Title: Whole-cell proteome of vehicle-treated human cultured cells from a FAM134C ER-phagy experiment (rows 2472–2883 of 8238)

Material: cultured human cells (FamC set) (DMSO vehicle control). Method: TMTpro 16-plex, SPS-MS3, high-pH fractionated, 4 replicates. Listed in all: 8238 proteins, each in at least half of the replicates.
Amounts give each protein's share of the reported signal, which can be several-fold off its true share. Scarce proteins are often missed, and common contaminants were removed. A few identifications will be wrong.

METTL17 (Ribosome assembly protein METTL17, mitochondrial): 120 ppm; SNRPG (Small nuclear ribonucleoprotein G): 120 ppm; ILKAP (Integrin-linked kinase-associated serine/threonine phosphatase 2C): 120 ppm; PSMB6 (Proteasome subunit beta type-6): 120 ppm; COG5 (Conserved oligomeric Golgi complex subunit 5): 120 ppm; SUN1 (SUN domain-containing protein 1): 120 ppm; LPCAT1 (Lysophosphatidylcholine acyltransferase 1): 120 ppm; BRAP (BRCA1-associated protein): 120 ppm; CHMP5 (Charged multivesicular body protein 5): 120 ppm; TONSL (Tonsoku-like protein): 120 ppm; REST (RE1-silencing transcription factor): 120 ppm; RPL11 (Large ribosomal subunit protein uL5): 120 ppm; SCAF4 (SR-related and CTD-associated factor 4): 120 ppm; MYCBP2 (E3 ubiquitin-protein ligase MYCBP2): 120 ppm; GAA (Lysosomal alpha-glucosidase): 120 ppm; DHX33 (ATP-dependent RNA helicase DHX33): 120 ppm; STXBP4 (Syntaxin-binding protein 4): 120 ppm; ACBD3 (Golgi resident protein GCP60): 120 ppm.
AURKA (Aurora kinase A): 120 ppm; PPP3CA (Protein phosphatase 3 catalytic subunit alpha): 120 ppm; POLR1C (DNA-directed RNA polymerases I and III subunit RPAC1): 120 ppm; INTS9 (Integrator complex subunit 9): 120 ppm; ATL2 (Atlastin-2): 120 ppm; OGFOD1 (Prolyl 3-hydroxylase OGFOD1): 120 ppm; BRD2 (Bromodomain-containing protein 2): 110 ppm; CKAP2 (Cytoskeleton-associated protein 2): 110 ppm; OXA1L (Mitochondrial inner membrane protein OXA1L): 110 ppm; CHMP1A (Charged multivesicular body protein 1a): 110 ppm; ZFYVE16 (Zinc finger FYVE domain-containing protein 16): 110 ppm; NCOR1 (Nuclear receptor corepressor 1): 110 ppm; ARHGEF18 (Rho guanine nucleotide exchange factor 18): 110 ppm; MRPL40 (Large ribosomal subunit protein mL40): 110 ppm; SMARCB1 (SWI/SNF-related matrix-associated actin-dependent regulator of chromatin subfamily B member 1): 110 ppm; ALAS1 (5-aminolevulinate synthase, non-specific, mitochondrial): 110 ppm; CKB (Creatine kinase B-type): 110 ppm; ANKLE2 (Ankyrin repeat and LEM domain-containing protein 2): 110 ppm.
SHTN1 (Shootin-1): 110 ppm; WDR44 (WD repeat-containing protein 44): 110 ppm; LGALS3BP (Galectin-3-binding protein): 110 ppm; RRP15 (RRP15-like protein): 110 ppm; NSUN5 (28S rRNA (cytosine-C(5))-methyltransferase): 110 ppm; TENT4B (Terminal nucleotidyltransferase 4B): 110 ppm; COX5B (Cytochrome c oxidase subunit 5B, mitochondrial): 110 ppm; SCFD2 (Sec1 family domain-containing protein 2): 110 ppm; GYS1 (Glycogen [starch] synthase, muscle): 110 ppm; RPL38 (Large ribosomal subunit protein eL38): 110 ppm; PPP1CB (Serine/threonine-protein phosphatase PP1-beta catalytic subunit): 110 ppm; UBQLN4 (Ubiquilin-4): 110 ppm; MYO18B (Unconventional myosin-XVIIIb): 110 ppm; CORO2A (Coronin-2A): 110 ppm; CCZ1B (Vacuolar fusion protein CCZ1 homolog B): 110 ppm; ZNF148 (Zinc finger protein 148): 110 ppm; RBM8A (RNA-binding protein 8A): 110 ppm; CAMK4 (Calcium/calmodulin-dependent protein kinase type IV): 110 ppm.
ERLIN2 (Erlin-2): 110 ppm; HADH (Hydroxyacyl-coenzyme A dehydrogenase, mitochondrial): 110 ppm; CDC40 (Pre-mRNA-processing factor 17): 110 ppm; FAHD1 (Oxaloacetate tautomerase FAHD1, mitochondrial): 110 ppm; SEL1L (Protein sel-1 homolog 1): 110 ppm; OTUD4 (OTU domain-containing protein 4): 110 ppm; INTS10 (Integrator complex subunit 10): 110 ppm; NHLRC2 (NHL repeat-containing protein 2): 110 ppm; SDF4 (45 kDa calcium-binding protein): 110 ppm; ECHDC1 (Ethylmalonyl-CoA decarboxylase): 110 ppm; SYAP1 (Synapse-associated protein 1): 110 ppm; RAB12 (Ras-related protein Rab-12): 110 ppm; PEX14 (Peroxisomal membrane protein PEX14): 110 ppm; MAPK8 (Mitogen-activated protein kinase 8): 110 ppm; NEPRO (Nucleolus and neural progenitor protein): 110 ppm; PPP3R1 (Calcineurin subunit B type 1): 110 ppm; ORC5 (Origin recognition complex subunit 5): 110 ppm; OCIAD1 (OCIA domain-containing protein 1): 110 ppm.
MED13 (Mediator of RNA polymerase II transcription subunit 13): 110 ppm; MEN1 (Menin): 110 ppm; BRD8 (Bromodomain-containing protein 8): 110 ppm; NDUFB6 (NADH dehydrogenase [ubiquinone] 1 beta subcomplex subunit 6): 110 ppm; ITPR3 (Inositol 1,4,5-trisphosphate-gated calcium channel ITPR3): 110 ppm; RPAP1 (RNA polymerase II-associated protein 1): 110 ppm; CYCS (Cytochrome c): 110 ppm; ARMT1 (Damage-control phosphatase ARMT1): 110 ppm; SNRPA1 (U2 small nuclear ribonucleoprotein A'): 110 ppm; PXN (Paxillin): 110 ppm; NOP53 (Ribosome biogenesis protein NOP53): 110 ppm; GLE1 (mRNA export factor GLE1): 110 ppm; CTSC (Dipeptidyl peptidase 1): 110 ppm; SMAD4 (Mothers against decapentaplegic homolog 4): 110 ppm; WDR74 (WD repeat-containing protein 74): 110 ppm; LSM2 (U6 snRNA-associated Sm-like protein LSm2): 110 ppm; RABEP1 (Rab GTPase-binding effector protein 1): 110 ppm; HMGN1 (Non-histone chromosomal protein HMG-14): 110 ppm.
LMCD1 (LIM and cysteine-rich domains protein 1): 110 ppm; USP4 (Ubiquitin carboxyl-terminal hydrolase 4): 110 ppm; FNBP1L (Formin-binding protein 1-like): 110 ppm; TMX2 (Thioredoxin-related transmembrane protein 2): 110 ppm; PCNP (PEST proteolytic signal-containing nuclear protein): 110 ppm; TRIP6 (Thyroid receptor-interacting protein 6): 110 ppm; SRP19 (Signal recognition particle 19 kDa protein): 110 ppm; ACADSB (Short/branched chain specific acyl-CoA dehydrogenase, mitochondrial): 110 ppm; GTF2H1 (General transcription factor IIH subunit 1): 110 ppm; SBF1 (Myotubularin-related protein 5): 110 ppm; DCBLD2 (Discoidin, CUB and LCCL domain-containing protein 2): 110 ppm; FAR1 (Fatty acyl-CoA reductase 1): 110 ppm; CLU (Clusterin): 110 ppm; NUP62 (Nuclear pore glycoprotein p62): 110 ppm; YTHDF1 (YTH domain-containing family protein 1): 110 ppm; PTPA (Serine/threonine-protein phosphatase 2A activator): 110 ppm; BACH1 (Transcription regulator protein BACH1): 110 ppm; MORC3 (MORC family CW-type zinc finger protein 3): 110 ppm.
PACSIN3 (Protein kinase C and casein kinase substrate in neurons protein 3): 110 ppm; TIGAR (Fructose-2,6-bisphosphatase TIGAR): 110 ppm; GATD3B (Glutamine amidotransferase-like class 1 domain-containing protein 3B, mitochondrial): 110 ppm; CTNNAL1 (Alpha-catulin): 110 ppm; ORC4 (Origin recognition complex subunit 4): 110 ppm; SEPTIN5 (Septin-5): 110 ppm; INTS5 (Integrator complex subunit 5): 110 ppm; ARPC5 (Actin-related protein 2/3 complex subunit 5): 110 ppm; CTSA (Lysosomal protective protein): 110 ppm; UBE2K (Ubiquitin-conjugating enzyme E2 K): 110 ppm; RUFY1 (RUN and FYVE domain-containing protein 1): 110 ppm; RPS28 (Small ribosomal subunit protein eS28): 110 ppm; AKAP17A (A-kinase anchor protein 17A): 110 ppm; GATAD2A (Transcriptional repressor p66-alpha): 110 ppm; PIGS (GPI-anchor transamidase component PIGS): 110 ppm; CCNK (Cyclin-K): 110 ppm; CANT1 (Soluble calcium-activated nucleotidase 1): 110 ppm; MRPL13 (Large ribosomal subunit protein uL13m): 110 ppm.
SLC12A7 (Solute carrier family 12 member 7): 110 ppm; PPP2CB (Serine/threonine-protein phosphatase 2A catalytic subunit beta isoform): 110 ppm; OTUB1 (Ubiquitin thioesterase OTUB1): 110 ppm; ARFGAP1 (ADP-ribosylation factor GTPase-activating protein 1): 110 ppm; PRPSAP2 (Phosphoribosyl pyrophosphate synthase-associated protein 2): 110 ppm; RETSAT (All-trans-retinol 13,14-reductase): 110 ppm; CLTB (Clathrin light chain B): 110 ppm; TFG (Protein TFG): 110 ppm; SAP30BP (SAP30-binding protein): 110 ppm; ADA (Adenosine deaminase): 110 ppm; EXOSC8 (Exosome complex component RRP43): 110 ppm; PSMD7 (26S proteasome non-ATPase regulatory subunit 7): 110 ppm; METTL13 (eEF1A lysine and N-terminal methyltransferase): 110 ppm; PSMD9 (26S proteasome non-ATPase regulatory subunit 9): 110 ppm; GTF2F1 (General transcription factor IIF subunit 1): 110 ppm; LYN (Tyrosine-protein kinase Lyn): 110 ppm; PPP4R3B (Serine/threonine-protein phosphatase 4 regulatory subunit 3B): 110 ppm; SCD (Stearoyl-CoA desaturase): 110 ppm.
COMMD4 (COMM domain-containing protein 4): 110 ppm; EXOSC7 (Exosome complex component RRP42): 110 ppm; GNE (Bifunctional UDP-N-acetylglucosamine 2-epimerase/N-acetylmannosamine kinase): 110 ppm; ACTR5 (Actin-related protein 5): 110 ppm; SNRPF (Small nuclear ribonucleoprotein F): 110 ppm; EPS8L2 (Epidermal growth factor receptor kinase substrate 8-like protein 2): 110 ppm; CDK2 (Cyclin-dependent kinase 2): 110 ppm; GTF3C2 (General transcription factor 3C polypeptide 2): 110 ppm; VPS45 (Vacuolar protein sorting-associated protein 45): 110 ppm; OSBPL8 (Oxysterol-binding protein-related protein 8): 110 ppm; AAGAB (Alpha- and gamma-adaptin-binding protein p34): 110 ppm; PFDN1 (Prefoldin subunit 1): 110 ppm; XPO4 (Exportin-4): 110 ppm; DFFA (DNA fragmentation factor subunit alpha): 110 ppm; RELA (Transcription factor p65): 110 ppm; TUT1 (Speckle targeted PIP5K1A-regulated poly(A) polymerase): 110 ppm; NDUFAF2 (NADH dehydrogenase [ubiquinone] 1 alpha subcomplex assembly factor 2): 110 ppm; DOCK1 (Dedicator of cytokinesis protein 1): 110 ppm.
DNAJC1 (DnaJ homolog subfamily C member 1): 110 ppm; SNX9 (Sorting nexin-9): 110 ppm; MED17 (Mediator of RNA polymerase II transcription subunit 17): 110 ppm; INTS2 (Integrator complex subunit 2): 110 ppm; TOE1 (Target of EGR1 protein 1): 110 ppm; DCTN3 (Dynactin subunit 3): 110 ppm; ABHD10 (Palmitoyl-protein thioesterase ABHD10, mitochondrial): 110 ppm; ELOVL5 (Very long chain fatty acid elongase 5): 110 ppm; CLIP2 (CAP-Gly domain-containing linker protein 2): 110 ppm; EWSR1 (RNA-binding protein EWS): 110 ppm; PHAX (Phosphorylated adapter RNA export protein): 110 ppm; NEDD4 (E3 ubiquitin-protein ligase NEDD4): 110 ppm; GNPDA2 (Glucosamine-6-phosphate deaminase 2): 110 ppm; APOBEC3B (DNA dC->dU-editing enzyme APOBEC-3B): 110 ppm; GAK (Cyclin-G-associated kinase): 110 ppm; ZNF207 (BUB3-interacting and GLEBS motif-containing protein ZNF207): 110 ppm; RBIS (Ribosomal biogenesis factor): 110 ppm; WDR55 (WD repeat-containing protein 55): 110 ppm.
TEX2 (Testis-expressed protein 2): 110 ppm; GNL1 (Guanine nucleotide-binding protein-like 1): 110 ppm; PICALM (Phosphatidylinositol-binding clathrin assembly protein): 110 ppm; PPP1R18 (Phostensin): 110 ppm; SCCPDH (Saccharopine dehydrogenase-like oxidoreductase): 110 ppm; NFXL1 (NF-X1-type zinc finger protein NFXL1): 110 ppm; LNPK (Endoplasmic reticulum junction formation protein lunapark): 110 ppm; PLCB2 (1-phosphatidylinositol 4,5-bisphosphate phosphodiesterase beta-2): 110 ppm; SEC24B (Protein transport protein Sec24B): 110 ppm; TMEM209 (Transmembrane protein 209): 110 ppm; ALDH5A1 (Succinate-semialdehyde dehydrogenase, mitochondrial): 110 ppm; PHF14 (PHD finger protein 14): 110 ppm; COQ8B (Atypical kinase COQ8B, mitochondrial): 110 ppm; ERCC4 (DNA repair endonuclease XPF): 110 ppm; PGM3 (Phosphoacetylglucosamine mutase): 110 ppm; PARG (Poly(ADP-ribose) glycohydrolase): 110 ppm; EGFR (Epidermal growth factor receptor): 110 ppm; PLPBP (Pyridoxal phosphate homeostasis protein): 110 ppm.
CPS1 (Carbamoyl-phosphate synthase [ammonia], mitochondrial): 110 ppm; RAB32 (Ras-related protein Rab-32): 110 ppm; PFDN6 (Prefoldin subunit 6): 110 ppm; C9orf78 (Splicing factor C9orf78): 110 ppm; PIP4K2C (Phosphatidylinositol 5-phosphate 4-kinase type-2 gamma): 110 ppm; STAM (Signal transducing adapter molecule 1): 110 ppm; MRPL24 (Large ribosomal subunit protein uL24m): 110 ppm; TRIM24 (Transcription intermediary factor 1-alpha): 110 ppm; ACADS (Short-chain specific acyl-CoA dehydrogenase, mitochondrial): 110 ppm; AAAS (Aladin): 110 ppm; MAN2B1 (Lysosomal alpha-mannosidase): 110 ppm; PRKRA (Interferon-inducible double-stranded RNA-dependent protein kinase activator A): 110 ppm; METAP1 (Methionine aminopeptidase 1): 110 ppm; NUTF2 (Nuclear transport factor 2): 110 ppm; SUZ12 (Polycomb protein SUZ12): 110 ppm; ARFGAP2 (ADP-ribosylation factor GTPase-activating protein 2): 110 ppm; FECH (Ferrochelatase, mitochondrial): 110 ppm; QKI (KH domain-containing RNA-binding protein QKI): 110 ppm.
NUP210 (Nuclear pore membrane glycoprotein 210): 110 ppm; HIRIP3 (HIRA-interacting protein 3): 110 ppm; PEX3 (Peroxisomal biogenesis factor 3): 110 ppm; BAG5 (BAG family molecular chaperone regulator 5): 110 ppm; MMS22L (Protein MMS22-like): 110 ppm; NAE1 (NEDD8-activating enzyme E1 regulatory subunit): 110 ppm; CMSS1 (Protein CMSS1): 110 ppm; TOR1AIP2 (Torsin-1A-interacting protein 2): 110 ppm; PALS1 (Protein PALS1): 110 ppm; EIF2B4 (Translation initiation factor eIF2B subunit delta): 110 ppm; FASTKD1 (FAST kinase domain-containing protein 1, mitochondrial): 110 ppm; SYNJ2 (Synaptojanin-2): 110 ppm; GTPBP1 (GTP-binding protein 1): 110 ppm; DDB2 (DNA damage-binding protein 2): 110 ppm; YY1 (Transcriptional repressor protein YY1): 110 ppm; SLC25A10 (Mitochondrial dicarboxylate carrier): 110 ppm; ARMCX3 (Armadillo repeat-containing X-linked protein 3): 110 ppm; C11orf98 (Uncharacterized protein C11orf98): 110 ppm.
STX18 (Syntaxin-18): 110 ppm; YAP1 (Transcriptional coactivator YAP1): 110 ppm; ODR4 (Protein odr-4 homolog): 110 ppm; MESD (LRP chaperone MESD): 110 ppm; NARS2 (Asparaginyl-tRNA synthetase): 110 ppm; NAXE (NAD(P)H-hydrate epimerase): 110 ppm; TUBA3D (Tubulin alpha-3D chain): 110 ppm; FMR1 (Fragile X messenger ribonucleoprotein 1): 110 ppm; DTL (Denticleless protein homolog): 110 ppm; TBK1 (Serine/threonine-protein kinase TBK1): 110 ppm; GALE (UDP-glucose 4-epimerase): 110 ppm; FBXO28 (F-box only protein 28): 110 ppm; PPP1R21 (Protein phosphatase 1 regulatory subunit 21): 110 ppm; SRSF2 (Serine/arginine-rich splicing factor 2): 110 ppm; HSF1 (Heat shock factor protein 1): 110 ppm; NUDT16L1 (Tudor-interacting repair regulator protein): 100 ppm; DDX55 (ATP-dependent RNA helicase DDX55): 100 ppm; EDRF1 (Erythroid differentiation-related factor 1): 100 ppm.
WDR6 (tRNA (34-2'-O)-methyltransferase regulator WDR6): 100 ppm; ZC3H4 (Zinc finger CCCH domain-containing protein 4): 100 ppm; CMIP (C-Maf-inducing protein): 100 ppm; RPS21 (Small ribosomal subunit protein eS21): 100 ppm; ABCB10 (ATP-binding cassette sub-family B member 10, mitochondrial): 100 ppm; NKTR (NK-tumor recognition protein): 100 ppm; HNRNPH2 (Heterogeneous nuclear ribonucleoprotein H2): 100 ppm; TUFT1 (Tuftelin): 100 ppm; ZNF384 (Zinc finger protein 384): 100 ppm; STX3 (Syntaxin-3): 100 ppm; MRPL49 (Large ribosomal subunit protein mL49): 100 ppm; MTERF3 (Transcription termination factor 3, mitochondrial): 100 ppm; SYNPO (Synaptopodin): 100 ppm; OSBPL10 (Oxysterol-binding protein-related protein 10): 100 ppm; RRP9 (U3 small nucleolar RNA-interacting protein 2): 100 ppm; SMAP (Small acidic protein): 100 ppm; TSN (Translin): 100 ppm; ABHD14B (Putative protein-lysine deacylase ABHD14B): 100 ppm.
CBX8 (Chromobox protein homolog 8): 100 ppm; PHF10 (PHD finger protein 10): 100 ppm; MAK16 (Protein MAK16 homolog): 100 ppm; U2AF1 (Splicing factor U2AF 35 kDa subunit): 100 ppm; THOC7 (THO complex subunit 7): 100 ppm; SIRPA (Tyrosine-protein phosphatase non-receptor type substrate 1): 100 ppm; VPS33B (Vacuolar protein sorting-associated protein 33B): 100 ppm; CEP250 (Centrosome-associated protein CEP250): 100 ppm; NDRG3 (Protein NDRG3): 100 ppm; TRIM26 (Tripartite motif-containing protein 26): 100 ppm; CNNM4 (Metal transporter CNNM4): 100 ppm; EPG5 (Ectopic P granules protein 5 homolog): 100 ppm; ADAM10 (Disintegrin and metalloproteinase domain-containing protein 10): 100 ppm; RBM5 (RNA-binding protein 5): 100 ppm; ARHGEF7 (Rho guanine nucleotide exchange factor 7): 100 ppm; NIT2 (Omega-amidase NIT2): 100 ppm; GMFB (Glia maturation factor beta): 100 ppm; MYL6B (Myosin light chain 6B): 100 ppm.
RPRD1B (Regulation of nuclear pre-mRNA domain-containing protein 1B): 100 ppm; ATP6V0D1 (V-type proton ATPase subunit d 1): 100 ppm; NAGK (N-acetyl-D-glucosamine kinase): 100 ppm; PSMA2 (Proteasome subunit alpha type-2): 100 ppm; CDK7 (Cyclin-dependent kinase 7): 100 ppm; SAMM50 (Sorting and assembly machinery component 50 homolog): 100 ppm; GGCT (Gamma-glutamylcyclotransferase): 100 ppm; SEC24D (Protein transport protein Sec24D): 100 ppm; MTIF2 (Translation initiation factor IF-2, mitochondrial): 100 ppm; TTK (Dual specificity protein kinase TTK): 100 ppm; H2BC20P (Putative histone H2B type 2-C): 100 ppm; TNPO2 (Transportin-2): 100 ppm; METTL2B (tRNA N(3)-cytidine methyltransferase METTL2B): 100 ppm; MRPS25 (Small ribosomal subunit protein mS25): 100 ppm; CDCA8 (Borealin): 100 ppm; MRM1 (rRNA methyltransferase 1, mitochondrial): 100 ppm; ERCC2 (General transcription and DNA repair factor IIH helicase subunit XPD): 100 ppm; WDR48 (WD repeat-containing protein 48): 100 ppm.
PIK3C3 (Phosphatidylinositol 3-kinase catalytic subunit type 3): 100 ppm; SLC30A1 (Proton-coupled zinc antiporter SLC30A1): 100 ppm; CYC1 (Cytochrome c1, heme protein, mitochondrial): 100 ppm; KATNB1 (Katanin p80 WD40 repeat-containing subunit B1): 100 ppm; PCMT1 (Protein-L-isoaspartate(D-aspartate) O-methyltransferase): 100 ppm; APOOL (MICOS complex subunit MIC27): 100 ppm; DHRS7 (Dehydrogenase/reductase SDR family member 7): 100 ppm; CNN1 (Calponin-1): 100 ppm; EPB41L5 (Band 4.1-like protein 5): 100 ppm; CDC42BPA (Serine/threonine-protein kinase MRCK alpha): 100 ppm; NELFA (Negative elongation factor A): 100 ppm; KIF22 (Kinesin-like protein KIF22): 100 ppm; TIMM10 (Mitochondrial import inner membrane translocase subunit Tim10): 100 ppm; GNPAT (Dihydroxyacetone phosphate acyltransferase): 100 ppm; PDLIM1 (PDZ and LIM domain protein 1): 100 ppm; BBX (HMG box transcription factor BBX): 100 ppm; MRPL19 (Large ribosomal subunit protein bL19m): 100 ppm; HMBS (Porphobilinogen deaminase): 100 ppm.
TLK2 (Serine/threonine-protein kinase tousled-like 2): 100 ppm; CACTIN (Splicing factor Cactin): 100 ppm; TOX4 (TOX high mobility group box family member 4): 100 ppm; ATP11C (Phospholipid-transporting ATPase IG): 100 ppm; ADD3 (Gamma-adducin): 100 ppm; DNPEP (Aspartyl aminopeptidase): 100 ppm; PREB (Guanine nucleotide-exchange factor SEC12): 100 ppm; USP8 (Ubiquitin carboxyl-terminal hydrolase 8): 100 ppm; UQCRB (Cytochrome b-c1 complex subunit 7): 100 ppm; AKR7A2 (Aflatoxin B1 aldehyde reductase member 2): 100 ppm; RRM2B (Ribonucleoside-diphosphate reductase subunit M2 B): 100 ppm; DDAH2 (Putative hydrolase DDAH2): 100 ppm; SKA1 (SKA complex subunit 1): 100 ppm; GGA2 (ADP-ribosylation factor-binding protein GGA2): 100 ppm; RBP1 (Retinol-binding protein 1): 100 ppm; LPP (Lipoma-preferred partner): 100 ppm; ECT2 (Protein ECT2): 100 ppm; MASTL (Serine/threonine-protein kinase greatwall): 100 ppm.
PISD (Phosphatidylserine decarboxylase proenzyme, mitochondrial): 100 ppm; RRP36 (Ribosomal RNA processing protein 36 homolog): 100 ppm; PPP1R8 (Nuclear inhibitor of protein phosphatase 1): 100 ppm; SNRNP27 (U4/U6.U5 small nuclear ribonucleoprotein 27 kDa protein): 100 ppm; LAMP1 (Lysosome-associated membrane glycoprotein 1): 100 ppm; RPIA (Ribose-5-phosphate isomerase): 100 ppm; CAMK2D (Calcium/calmodulin-dependent protein kinase type II subunit delta): 100 ppm; MAP7D3 (MAP7 domain-containing protein 3): 100 ppm; MAX (Protein max): 100 ppm; FBXL18 (F-box/LRR-repeat protein 18): 100 ppm; DCP1B (mRNA-decapping enzyme 1B): 100 ppm; PPHLN1 (Periphilin-1): 100 ppm; MRPL46 (Large ribosomal subunit protein mL46): 100 ppm; CCDC137 (Coiled-coil domain-containing protein 137): 100 ppm; MED15 (Mediator of RNA polymerase II transcription subunit 15): 100 ppm; EIF4G3 (Eukaryotic translation initiation factor 4 gamma 3): 100 ppm; GALK1 (Galactokinase): 100 ppm; CASK (Peripheral plasma membrane protein CASK): 100 ppm.
POLA2 (DNA polymerase alpha subunit B): 100 ppm; BPNT2 (Golgi-resident adenosine 3',5'-bisphosphate 3'-phosphatase): 100 ppm; INO80 (Chromatin-remodeling ATPase INO80): 100 ppm; DHCR24 (Delta(24)-sterol reductase): 100 ppm; ARIH1 (E3 ubiquitin-protein ligase ARIH1): 100 ppm; RAB23 (Ras-related protein Rab-23): 100 ppm; WASF2 (Actin-binding protein WASF2): 100 ppm; UBE2V1 (Ubiquitin-conjugating enzyme E2 variant 1): 100 ppm; ALG5 (Dolichyl-phosphate beta-glucosyltransferase): 100 ppm; CDK6 (Cyclin-dependent kinase 6): 100 ppm; MFAP1 (Microfibrillar-associated protein 1): 100 ppm; LCLAT1 (Lysocardiolipin acyltransferase 1): 100 ppm; MTMR2 (Phosphatidylinositol-3,5-bisphosphate 3-phosphatase MTMR2): 100 ppm; PLBD2 (Putative phospholipase B-like 2): 100 ppm; PTGR3 (Prostaglandin reductase 3): 100 ppm; TMEM43 (Transmembrane protein 43): 100 ppm; NOL7 (U3 small nucleolar RNA-associated protein NOL7): 100 ppm; YEATS2 (YEATS domain-containing protein 2): 100 ppm.
SEC24A (Protein transport protein Sec24A): 100 ppm; PRPF39 (Pre-mRNA-processing factor 39): 100 ppm; TCAF1 (TRPM8 channel-associated factor 1): 100 ppm; ATP6V1D (V-type proton ATPase subunit D): 100 ppm; ECSIT (Evolutionarily conserved signaling intermediate in Toll pathway, mitochondrial): 100 ppm; GPC1 (Glypican-1): 100 ppm; WASH2P (WAS protein family homolog 2): 100 ppm; FBN2 (Fibrillin-2): 100 ppm; EXOSC5 (Exosome complex component RRP46): 100 ppm; NUMB (Protein numb homolog): 100 ppm; WWP2 (NEDD4-like E3 ubiquitin-protein ligase WWP2): 100 ppm; PAFAH1B3 (Platelet-activating factor acetylhydrolase IB subunit alpha1): 100 ppm; CWC15 (Spliceosome-associated protein CWC15 homolog): 100 ppm; ACSF2 (Medium-chain acyl-CoA ligase ACSF2, mitochondrial): 100 ppm; COMT (Catechol O-methyltransferase): 100 ppm; SETD3 (Actin-histidine N-methyltransferase): 100 ppm; COX5A (Cytochrome c oxidase subunit 5A, mitochondrial): 100 ppm; HEXIM1 (Protein HEXIM1): 99 ppm.
FKBP2 (Peptidyl-prolyl cis-trans isomerase FKBP2): 99 ppm; ASAH1 (Acid ceramidase): 99 ppm; RANBP3 (Ran-binding protein 3): 99 ppm; APC (Adenomatous polyposis coli protein): 99 ppm; SETD1A (Histone-lysine N-methyltransferase SETD1A): 99 ppm; PTGR2 (Prostaglandin reductase 2): 99 ppm; INTS6 (Integrator complex subunit 6): 99 ppm; PPM1A (Protein phosphatase 1A): 99 ppm; PEAK1 (Inactive tyrosine-protein kinase PEAK1): 99 ppm; NSA2 (Ribosome biogenesis protein NSA2 homolog): 99 ppm; FAM83G (Protein FAM83G): 99 ppm; CMTR2 (Cap-specific mRNA (nucleoside-2'-O-)-methyltransferase 2): 99 ppm; RIN1 (Ras and Rab interactor 1): 99 ppm; RAVER1 (Ribonucleoprotein PTB-binding 1): 99 ppm; UBE2L3 (Ubiquitin-conjugating enzyme E2 L3): 99 ppm; PTGFRN (Prostaglandin F2 receptor negative regulator): 99 ppm.